# GTPase KRas (KRAS) in Homo sapiens [P01116] (entries 1 to 232 of 697)

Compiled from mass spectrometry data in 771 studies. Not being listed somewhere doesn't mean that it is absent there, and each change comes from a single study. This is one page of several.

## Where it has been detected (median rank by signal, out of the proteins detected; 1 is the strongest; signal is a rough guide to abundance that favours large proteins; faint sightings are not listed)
* gastric cancer cell lines  rank 230 of 7500 (1 study)
* PSN1 cells  rank 340 of 8900 (1 study)
* H441 cells  rank 330 of 7600 (3 studies, 260 to 1400)
* middle temporal gyrus  rank 280 of 3200 (1 study)
* sensorimotor cortex  rank 310 of 3200 (1 study)
* blood  rank 320 of 3400 (1 study)
* substantia nigra  rank 420 of 5000 (2 studies, 280 to 560)
* red blood cells  rank 150 of 550 (3 studies, 120 to 510)
* KM12SM cells  rank 560 of 6700 (1 study)
* entorhinal cortex  rank 470 of 4800 (1 study)
* U-87 MG cells  rank 700 of 7900 (2 studies, 670 to 730)
* KM12C cells  rank 670 of 6800 (1 study)
* induced hepatocytes  rank 640 of 5900 (1 study)
* SW1463 cells  rank 800 of 8600 (1 study)
* occipital cortex  rank 540 of 3800 (1 study)
* cultured adipocytes  rank 680 of 6000 (1 study)
* temporal lobe  rank 540 of 3800 (1 study)
* brain  rank 620 of 4900 (4 studies, 520 to 790)
* frontal cortex  rank 520 of 3500 (6 studies, 400 to 1000)
* perirhinal cortex  rank 630 of 4900 (1 study)
* macrophages  rank 580 of 3900 (1 study)
* NCI-H660 cells  rank 940 of 9500 (1 study)
* parietal cortex  rank 600 of 3700 (1 study)
* thoracic aorta  rank 820 of 6800 (1 study)
* cerebral cortex  rank 690 of 4600 (6 studies, 300 to 2000)
* colon goblet cells  rank 860 of 6800 (1 study)
* EGI-1 cells  rank 800 of 5800 (1 study)
* infected red blood cells (Plasmodium falciparum with Homo sapiens)  rank 460 of 1900 (1 study)
* oral squamous cell carcinoma  rank 720 of 4600 (1 study)
* iPSC-derived midbrain dopaminergic neurons  rank 890 of 6800 (2 studies, 880 to 910)
* high-grade glioma  rank 740 of 4600 (1 study)
* CA1 region of hippocampus  rank 800 of 5300 (1 study)
* spinal cord  rank 310 of 820 (1 study)
* subplate  rank 320 of 830 (1 study)
* bile duct  rank 760 of 4600 (1 study)
* white matter  rank 630 of 3100 (4 studies, 380 to 830)
* cerebellar cortex  rank 390 of 1100 (2 studies, 270 to 500)
* pancreatic cancer cells  rank 990 of 7000 (2 studies)
* neural stem cells  rank 1100 of 8400 (2 studies, 1000 to 1200)
* organotypic epidermis  rank 1000 of 6700 (1 study)
* KURAMOCHI cells  rank 870 of 5100 (1 study)
* 143B cells  rank 830 of 4500 (1 study)
* articular chondrocytes  rank 1100 of 7200 (1 study)
* liver metastasis  rank 1100 of 7000 (1 study)
* jejunal enterocytes  rank 1000 of 6200 (1 study)
* blastocyst  rank 1000 of 5800 (1 study)
* pluripotent stem cell-derived neurons  rank 850 of 4100 (1 study)
* hippocampus  rank 870 of 4100 (4 studies, 820 to 1400)
* SW480 cells  rank 1100 of 6900 (7 studies, 540 to 3300)
* HaCaT cells  rank 1000 of 5800 (5 studies, 590 to 2900)
* pelvis bone marrow  rank 1000 of 5500 (1 study)
* dorsal subventricular zone  rank 380 of 770 (1 study)
* cerebellar white matter  rank 420 of 890 (1 study)
* differentiated neural progenitor cells  rank 1100 of 5900 (1 study)
* CD4+ T cells  rank 1200 of 7700 (2 studies, 880 to 1600)
* striatum  rank 410 of 840 (1 study)
* prefrontal cortex  rank 1000 of 5100 (2 studies, 440 to 1600)
* brain organoids (Homo sapiens with Oropouche virus)  rank 1000 of 5200 (1 study)
* olfactory mucosa  rank 840 of 3300 (1 study)
* intervertebral disc  rank 540 of 1400 (1 study)
* HFE145 cells  rank 720 of 2400 (1 study)
* cerebellum  rank 920 of 3700 (5 studies, 440 to 1100)
* platelets  rank 900 of 3500 (5 studies, 290 to 2500)
* BEAS-2B cells  rank 780 of 2600 (1 study)
* SW620 cells  rank 1100 of 5000 (6 studies, 550 to 1800)
* occipital artery  rank 990 of 4200 (1 study)
* podocytes  rank 850 of 2900 (1 study)
* colon cancer cells  rank 1200 of 6100 (1 study)
* blood neutrophils  rank 1000 of 3800 (9 studies, middle half 840 to 1400)
* prostate cancer organoids  rank 1400 of 7100 (1 study)
* brainstem  rank 1000 of 4000 (1 study)
* colon organoids  rank 1200 of 5400 (2 studies, 840 to 1600)
* iPSC-derived cardiomyocytes  rank 1300 of 6000 (5 studies, 760 to 3900)
* midbrain organoids  rank 1300 of 6300 (1 study)
* glioma stem cells  rank 1500 of 8500 (2 studies, 1300 to 1800)
* blood serum  rank 620 of 1300 (1 study)
* iPSC-derived cortical neurons  rank 1300 of 5500 (2 studies, 440 to 2100)
* skin fibroblasts  rank 1300 of 5700 (3 studies, 1100 to 2200)
* stratum corneum  rank 1000 of 3500 (1 study)
* BE(2)-C cells  rank 1300 of 5400 (2 studies, 620 to 1900)
* cardiac microtissue  rank 980 of 3300 (1 study)
* luminal progenitor cells  rank 1300 of 5800 (1 study)
* 2-cell embryo  rank 1300 of 6100 (1 study)
* SK-N-BE(2) cells  rank 1400 of 6600 (2 studies, 1100 to 1800)
* glomerulus  rank 750 of 1900 (1 study)
* HK-2 cells  rank 1200 of 4600 (2 studies, 1100 to 1300)
* EBC-1 cells  rank 1500 of 7100 (1 study)
* induced neurons  rank 1500 of 7000 (4 studies, 340 to 2100)
* germinal vesicle oocytes  rank 1400 of 6000 (1 study)
* dorsolateral prefrontal cortex  rank 950 of 2800 (1 study)
* SW480 and SW620 cells  rank 1100 of 3700 (1 study)
* monocytes  rank 990 of 3100 (2 studies, 710 to 1300)
* temporal artery  rank 1200 of 4200 (1 study)
* Huh7 cells  rank 1500 of 7300 (8 studies, middle half 740 to 3300)
* PC-3 cells  rank 1500 of 7200 (6 studies, 950 to 3300)
* IMR-90 cells  rank 1600 of 7500 (1 study)
* saliva  rank 640 of 1200 (1 study)
* esophagus  rank 1200 of 4000 (4 studies, 830 to 2000)
* colon  rank 1200 of 4400 (6 studies, 1200 to 2500)
* skin  rank 1200 of 4200 (6 studies, 990 to 3200)
* olfactory bulb  rank 1000 of 3000 (2 studies, 450 to 1600)
* jejunal mucosa  rank 1500 of 6400 (1 study)
* jejunal enteroids  rank 1600 of 6700 (1 study)
* colon mucosa  rank 1200 of 3700 (4 studies, 760 to 2300)
* cultured cancer cells  rank 1800 of 8300 (1 study)
* RKO cells  rank 1400 of 5200 (3 studies, 790 to 2900)
* colorectal tumor  rank 1600 of 6600 (2 studies, 820 to 2300)
* urine  rank 890 of 2100 (4 studies, 580 to 1500)
* cholangiocytes  rank 1700 of 7500 (1 study)
* iPSC-derived cardiac cells  rank 1600 of 6800 (1 study)
* temporal cortex  rank 1400 of 4800 (2 studies, 400 to 2300)
* B cells  rank 960 of 2400 (2 studies, 700 to 1200)
* neutrophils  rank 1100 of 3100 (4 studies, 560 to 2100)
* bronchial epithelial cells (Homo sapiens with Severe acute respiratory syndrome-related coronavirus)  rank 1500 of 5400 (1 study)
* bronchial epithelial cells  rank 1500 of 5500 (1 study)
* MCF7-TR cells  rank 1100 of 3100 (1 study)
* enteroids  rank 1600 of 6300 (1 study)
* naive B cells  rank 1200 of 3300 (2 studies, 610 to 1700)
* NCI-H292 cells  rank 1600 of 6000 (1 study)
* bronchial epithelial cells (Homo sapiens with Severe acute respiratory syndrome coronavirus 2)  rank 1500 of 5400 (1 study)
* intestinal epithelial cell monolayers  rank 1500 of 5500 (1 study)
* intervertebral disc (Homo sapiens with Mycobacterium tuberculosis)  rank 760 of 1400 (1 study)
* transplanted colon organoids  rank 1400 of 4700 (1 study)
* LS1034 cells  rank 1800 of 7900 (1 study)
* MKN45 cells  rank 1000 of 2400 (1 study)
* SU.86.86 cells  rank 1900 of 7900 (1 study)
* endothelial cells  rank 660 of 1000 (1 study)
* Merkel cell carcinoma xenograft tumor (Homo sapiens with Mus musculus)  rank 2200 of 11000 (1 study)
* synovial fibroblasts  rank 1600 of 6000 (1 study)
* tear fluid  rank 1200 of 3100 (4 studies, 620 to 2100)
* keratinocytes  rank 1400 of 4300 (3 studies, 1200 to 1800)
* pancreatic ductal adenocarcinoma cells  rank 810 of 1400 (1 study)
* saliva (microbial community with Homo sapiens)  rank 720 of 1100 (1 study)
* hippocampal graft (Homo sapiens with Mus musculus)  rank 1900 of 7600 (1 study)
* bile  rank 980 of 2000 (2 studies, 880 to 1100)
* LM2 cells  rank 1900 of 7400 (1 study)
* patient-derived glioblastoma cells  rank 1400 of 4100 (1 study)
* AMO-1 cells  rank 1400 of 3900 (2 studies, 650 to 2100)
* KM12 cells  rank 1600 of 5500 (2 studies, 1000 to 2200)
* intermediate monocytes  rank 1400 of 4100 (1 study)
* AC16 cells  rank 1800 of 6500 (2 studies, 950 to 2600)
* iPSC-derived dopaminergic neurons  rank 2100 of 8800 (1 study)
* subcutaneous adipose tissue  rank 1500 of 4800 (2 studies, 1100 to 2000)
* HT-29 cells  rank 1900 of 7500 (5 studies, 1200 to 3600)
* dentate gyrus  rank 1500 of 4900 (1 study)
* SK-MEL-239 cells  rank 1500 of 4700 (1 study)
* tumor  rank 1800 of 6200 (1 study)
* vertebra bone marrow  rank 1700 of 5400 (1 study)
* OVCAR-3 cells  rank 2100 of 8700 (2 studies, 2000 to 2200)
* skull bone marrow  rank 1500 of 4300 (1 study)
* LX-2 cells  rank 2000 of 7300 (2 studies, 1600 to 2300)
* epidermal keratinocytes  rank 1300 of 3400 (2 studies, 630 to 2000)
* cerebral organoids  rank 1700 of 5700 (8 studies, middle half 1200 to 2300)
* iPSC-derived neurons  rank 1900 of 6900 (5 studies, 180 to 4500)
* head and neck squamous cell carcinoma tumor  rank 2200 of 9200 (1 study)
* peripheral blood mononuclear cells  rank 1800 of 5900 (5 studies, 950 to 3200)
* BJ fibroblasts  rank 1200 of 2500 (1 study)
* skeletal muscle  rank 1200 of 2700 (3 studies, 1200 to 2400)
* placental villi (Homo sapiens with Zika virus)  rank 1300 of 3200 (1 study)
* A375R cells  rank 1800 of 5600 (1 study)
* dermal fibroblasts  rank 1800 of 5700 (8 studies, middle half 1300 to 3100)
* thrombus  rank 1100 of 2300 (1 study)
* GAMG cells  rank 2000 of 7000 (2 studies, 640 to 3300)
* breast tumor  rank 1600 of 4600 (3 studies, 1200 to 2200)
* esophageal epithelium  rank 1200 of 2500 (1 study)
* craniopharyngioma  rank 1400 of 3600 (1 study)
* HFF-1 cells  rank 2000 of 7200 (2 studies, 1500 to 2600)
* HPAF-II cells  rank 1500 of 3800 (2 studies, 1400 to 1500)
* A549 cells  rank 1900 of 6500 (17 studies, middle half 1200 to 3300)
* skin mast cells  rank 1300 of 2900 (1 study)
* adipose tissue mast cells  rank 1300 of 3000 (1 study)
* metastatic pancreatic ductal adenocarcinoma tumor  rank 2000 of 7000 (1 study)
* HFF-1 cells (Homo sapiens with Human betaherpesvirus 5)  rank 1700 of 5100 (1 study)
* medulla oblongata  rank 1300 of 2900 (1 study)
* NCI-H23 cells  rank 1800 of 5400 (2 studies, 1100 to 2500)
* placental villi  rank 1400 of 3200 (1 study)
* NCI-H1650 cells  rank 1400 of 3300 (1 study)
* epidermis  rank 1200 of 2200 (2 studies, 1000 to 1300)
* ileum  rank 1500 of 3500 (1 study)
* SK-N-BE(2) cells (Homo sapiens with Human alphaherpesvirus 3)  rank 1900 of 5600 (1 study)
* ovarian tumor  rank 2100 of 7300 (3 studies, 1000 to 3000)
* blood platelets  rank 1300 of 2600 (4 studies, 290 to 2100)
* breast  rank 1900 of 5900 (1 study)
* seminal vesicle  rank 1100 of 1800 (1 study)
* NUGC-4 cells  rank 1200 of 2300 (1 study)
* diffuse intrinsic pontine glioma cells  rank 1300 of 2600 (1 study)
* IMR-32 cells  rank 1400 of 3200 (1 study)
* NCM460 cells  rank 940 of 1300 (1 study)
* muscle-tendon tissue  rank 1400 of 3000 (1 study)
* DLD-1 cells  rank 2000 of 5600 (6 studies, 1300 to 3200)
* aortic valve  rank 1600 of 3800 (1 study)
* mammary xenograft tumor (Homo sapiens with Mus musculus)  rank 2400 of 8100 (1 study)
* HL-60 cells  rank 1800 of 4800 (2 studies, 700 to 2900)
* VL-17A cells  rank 2100 of 6100 (1 study)
* HEK293 cells  rank 2300 of 7200 (20 studies, middle half 1200 to 3200)
* Capan-2 cells  rank 1600 of 3600 (2 studies, 1500 to 1700)
* iPSC-derived cardioids  rank 1800 of 4600 (1 study)
* heart  rank 1700 of 4200 (1 study)
* NCI-H838 cells  rank 1500 of 3100 (1 study)
* skin organoid epidermis  rank 2300 of 7100 (1 study)
* mature monocyte-derived dendritic cells  rank 1700 of 3800 (1 study)
* SKOV3-IP1 cells  rank 2100 of 6300 (1 study)
* Ishikawa cells  rank 2000 of 5400 (2 studies, 1700 to 2300)
* pancreatic tumor  rank 1900 of 5100 (4 studies, 1500 to 5200)
* pancreatic stroma  rank 2000 of 5300 (1 study)
* colorectal adenoma  rank 2000 of 5200 (2 studies, 990 to 2900)
* SK-MEL-147 cells  rank 2400 of 8000 (1 study)
* adrenal gland  rank 2200 of 6300 (3 studies, 1900 to 4500)
* tonsil  rank 1900 of 5000 (1 study)
* MCF-7 cells  rank 2200 of 6400 (13 studies, middle half 1600 to 3300)
* endothelial colony forming cells  rank 2500 of 8300 (1 study)
* NCI-H1975 cells  rank 2400 of 7900 (1 study)
* NB4 cells  rank 1900 of 4900 (2 studies, 1700 to 2200)
* ventricular zone  rank 1400 of 2600 (1 study)
* cortical plate  rank 1400 of 2600 (1 study)
* Jurkat cells  rank 2300 of 7100 (8 studies, middle half 1400 to 3100)
* hTERT-BJ-5ta fibroblasts  rank 1300 of 2300 (1 study)
* BLM cells  rank 2500 of 7700 (1 study)
* pancreatic tumor epithelium  rank 1600 of 3200 (1 study)
* liver  rank 1900 of 4800 (15 studies, middle half 1500 to 2500)
* myotubes  rank 1900 of 4800 (1 study)
* lung tumor  rank 2300 of 6600 (3 studies, 1700 to 2400)
* anus  rank 1400 of 2600 (1 study)
* SH-SY5Y cells  rank 2500 of 7500 (12 studies, middle half 2000 to 4500)
* monocyte-derived macrophages  rank 2100 of 5700 (4 studies, 1200 to 3000)
* PL-21 cells  rank 2100 of 5700 (1 study)
* 3D bone model  rank 1600 of 3300 (1 study)
* glioblastoma  rank 2600 of 8300 (2 studies, 2500 to 2600)
* induced pluripotent stem cells  rank 2500 of 7800 (13 studies, middle half 1300 to 3300)
* pancreas  rank 1900 of 4400 (4 studies, 1100 to 3400)
* RPE1 cells  rank 1800 of 3800 (4 studies, 1500 to 2400)
* MV4-11 cells  rank 2300 of 6700 (4 studies, 1000 to 4400)